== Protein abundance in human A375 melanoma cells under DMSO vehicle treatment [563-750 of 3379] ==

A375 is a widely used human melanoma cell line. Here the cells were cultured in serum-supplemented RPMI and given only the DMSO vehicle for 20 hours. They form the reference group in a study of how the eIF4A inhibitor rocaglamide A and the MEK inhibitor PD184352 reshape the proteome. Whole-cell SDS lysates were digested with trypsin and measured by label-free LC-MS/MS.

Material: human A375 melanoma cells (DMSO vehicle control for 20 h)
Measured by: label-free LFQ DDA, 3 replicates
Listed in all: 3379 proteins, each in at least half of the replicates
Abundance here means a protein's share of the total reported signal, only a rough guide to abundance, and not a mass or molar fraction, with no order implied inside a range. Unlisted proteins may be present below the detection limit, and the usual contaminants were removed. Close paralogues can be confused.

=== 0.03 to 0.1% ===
ACTR2 [P61160]
ALDH7A1 [P49419]
APMAP [Q9HDC9]
BSG [P35613]
CDC42 [P60953]
DDX6 [P26196]
EHD1 [Q9H4M9]
EHD4 [Q9H223]
EIF3M [Q7L2H7]
HDLBP [Q00341]
HEATR1 [Q9H583]
KIF5B [P33176]
LYAR [Q9NX58]
MTREX [P42285]
NPEPPS [P55786]
NSUN2 [Q08J23]
NUP93 [Q8N1F7]
PGM2 [Q96G03]
PLIN3 [O60664]
PRPF6 [O94906]
PSMA3 [P25788]
PSMA4 [P25789]
PSMC4 [P43686]
RAB14 [P61106]
RAB5C [P51148]
RAD23B [P54727]
RECQL [P46063]
RPS15 [P62841]
SMARCC1 [Q92922]
SUCLG2 [Q96I99]
TOP2B [Q02880]
TPT1 [P13693]
UBR4 [Q5T4S7]
XRN2 [Q9H0D6]

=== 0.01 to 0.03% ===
ACAT1 [P24752]
ACIN1 [Q9UKV3]
ACOT9 [Q9Y305]
ACTBL2 [Q562R1]
ACTR1A [P61163]
ADH5 [P11766]
ADSS2 [P30520]
AIFM1 [O95831]
AKR1B1 [P15121]
ALDOC [P09972]
ANP32A [P39687]
ANP32B [Q92688]
AP3B1 [O00203]
API5 [Q9BZZ5]
ARHGAP1 [Q07960]
ARHGEF1 [Q92888]
ARHGEF2 [Q92974]
ASNS [P08243]
ATL3 [Q6DD88]
ATP6V1A [P38606]
BCLAF1 [Q9NYF8]
BUB3 [O43684]
CAPNS1 [P04632]
CAPRIN1 [Q14444]
CAPZA1 [P52907]
CCAR2 [Q8N163]
CCDC47 [Q96A33]
CDC5L [Q99459]
CDK1 [P06493]
CNP [P09543]
CPNE3 [O75131]
CPSF6 [Q16630]
CTNNB1 [P35222]
CTNND1 [O60716]
CTTN [Q14247]
DARS2 [Q6PI48]
DDX1 [Q92499]
DDX27 [Q96GQ7]
DEK [P35659]
DHX30 [Q7L2E3]
DIABLO [Q9NR28]
DNAJA2 [O60884]
DNM2 [P50570]
DNMT1 [P26358]
DPYSL3 [Q14195]
ECHS1 [P30084]
EEA1 [Q15075]
EHD2 [Q9NZN4]
EIF3G [O75821]
EIF3H [O15372]
EIF3I [Q13347]
EIF4B [P23588]
ERO1A [Q96HE7]
ETFA [P13804]
EWSR1 [Q01844]
FAM120A [Q9NZB2]
FARSB [Q9NSD9]
FXR1 [P51114]
GFPT1 [Q06210]
GNAS [Q5JWF2]
GSPT1 [P15170]
H1-10 [Q92522]
HCFC1 [P51610]
HDAC1 [Q13547]
HSD17B10 [Q99714]
IDH3A [P50213]
IGF2BP1 [Q9NZI8]
IPO4 [Q8TEX9]
ITGB4 [P16144]
LAP3 [P28838]
LARP1 [Q6PKG0]
LTA4H [P09960]
LUC7L2 [Q9Y383]
MDH1 [P40925]
MIF [P14174]
MSH2 [P43246]
NAMPT [P43490]
NDUFAB1 [O14561]
NNT [Q13423]
NOC2L [Q9Y3T9]
NSF [P46459]
NUDT21 [O43809]
NUP155 [O75694]
OAT [P04181]
OLA1 [Q9NTK5]
OTUB1 [Q96FW1]
PDHA1 [P08559]
PDHB [P11177]
PFAS [O15067]
PGAM5 [Q96HS1]
PGM1 [P36871]
PLAA [Q9Y263]
PLOD3 [O60568]
PNN [Q9H307]
PPP2CA [P67775]
PRDX4 [Q13162]
PRDX5 [P30044]
PREP [P48147]
PSAP [P07602]
PSMA2 [P25787]
PSMB2 [P49721]
PSMC5 [P62195]
PSMC6 [P62333]
PSMD7 [P51665]
PTPN1 [P18031]
RAB2A [P61019]
RANBP2 [P49792]
RANGAP1 [P46060]
RAP1B/RAP1BL [P61224]
RBM39 [Q14498]
RCN1 [Q15293]
RPA1 [P27694]
RRS1 [Q15050]
S100A10 [P60903]
S100A11 [P31949]
SAE1 [Q9UBE0]
SAFB2 [Q14151]
SARNP [P82979]
SARS1 [P49591]
SDHA [P31040]
SEC61A1 [P61619]
SEPTIN2 [Q15019]
SEPTIN9 [Q9UHD8]
SFN [P31947]
SLC1A5 [Q15758]
SLC25A24 [Q6NUK1]
SMARCA4 [P51532]
SMC1A [Q14683]
SMC2 [O95347]
SMC3 [Q9UQE7]
SMC4 [Q9NTJ3]
SNRPA [P09012]
SNRPA1 [P09661]
SNU13 [P55769]
SRSF6 [Q13247]
SSB [P05455]
STAU1 [O95793]
STT3A [P46977]
TALDO1 [P37837]
TCERG1 [O14776]
TMEM43 [Q9BTV4]
TPD52L2 [O43399]
TRIM25 [Q14258]
TSR1 [Q2NL82]
TWF2 [Q6IBS0]
TXNL1 [O43396]
UBE2N/UBE2NL [P61088]
UCHL5 [Q9Y5K5]
UGGT1 [Q9NYU2]
UQCRC1 [P31930]
VAT1 [Q99536]
VPS35 [Q96QK1]
WARS1 [P23381]
YWHAH [Q04917]